## Ribosomal protein (RL10A), Salmo salar [B5DGV1]

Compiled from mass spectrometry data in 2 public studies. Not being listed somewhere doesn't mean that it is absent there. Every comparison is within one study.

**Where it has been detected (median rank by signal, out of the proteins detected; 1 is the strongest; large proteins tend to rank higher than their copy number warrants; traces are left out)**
  pituitary gland  no. 540 of 9400 (1 study)
  telencephalon  no. 760 of 9700 (1 study)
  skin mucus  no. 240 of 860 (1 study)
  medulla oblongata  no. 950 of 9100 (1 study)
  optic tectum  no. 970 of 9400 (1 study)
  cerebellum  no. 1400 of 9300 (1 study)